Proteasome subunit alpha type (A0A0D9QXF7) in Chlorocebus sabaeus

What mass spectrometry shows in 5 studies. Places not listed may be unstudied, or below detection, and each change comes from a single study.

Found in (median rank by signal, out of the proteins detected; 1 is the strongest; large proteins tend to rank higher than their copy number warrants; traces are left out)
- COS-7 cells; #240 of 7900 (1 study)
- Vero E6 cells (Chlorocebus sabaeus with Severe acute respiratory syndrome coronavirus 2); #1100 of 4300 (4 studies, 490 to 1900)
- Vero E6 cells; #1800 of 6100 (1 study)